PA0541 – Cytochrome c in Pseudomonas aeruginosa

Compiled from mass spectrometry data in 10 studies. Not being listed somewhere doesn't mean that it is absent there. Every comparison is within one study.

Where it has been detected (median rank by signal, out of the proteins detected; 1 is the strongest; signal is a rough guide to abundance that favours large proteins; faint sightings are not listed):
cultured cells (Pseudomonas aeruginosa with Pseudomonas phage WCHPA-P1); #680 of 3400 (1 study)
cultured cells (Pseudomonas aeruginosa with Pseudomonas phage phiKZ); #1200 of 3000 (2 studies, 850 to 1500)
cultured cells; #1400 of 3300 (7 studies, 810 to 2700)

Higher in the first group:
Pseudomonas aeruginosa clinical isolate LESB58 grown in cation-adjusted Mueller-Hinton broth | carbenicillin (4 h) vs untreated 4 h control | 2.1x (n=4)

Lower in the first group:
Pseudomonas aeruginosa cultured in LB medium to early stationary phase | oxaborole-resistant mutant 11 vs wild type | 1.6x (n=4)

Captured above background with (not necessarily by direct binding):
probe-labelled, biotin-enriched proteins from Pseudomonas aeruginosa PAO1 cells | heme probe IW02 vs DMSO | 23x (n=4)